Title: LONP1 (Lon protease homolog, mitochondrial) in Equus caballus [A0A9L0SXF8]

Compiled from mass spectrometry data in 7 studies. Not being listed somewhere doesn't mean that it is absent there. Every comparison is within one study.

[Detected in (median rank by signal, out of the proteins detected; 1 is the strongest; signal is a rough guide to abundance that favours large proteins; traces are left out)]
* right ventricle: no. 320 of 4600 (1 study)
* myofibroblasts: no. 470 of 3200 (1 study)
* right atrium: no. 610 of 3900 (2 studies, 320 to 900)
* left ventricle: no. 610 of 3600 (2 studies, 280 to 930)
* left atrium: no. 770 of 3100 (3 studies, 360 to 880)
* endometrium: no. 1100 of 2000 (1 study)
* superficial digital flexor tendon: no. 1700 of 4600 (1 study)
* common digital extensor tendon: no. 1600 of 3800 (1 study)
* deep digital flexor tendon: no. 1800 of 3900 (1 study)
* articular cartilage: no. 1900 of 3000 (1 study)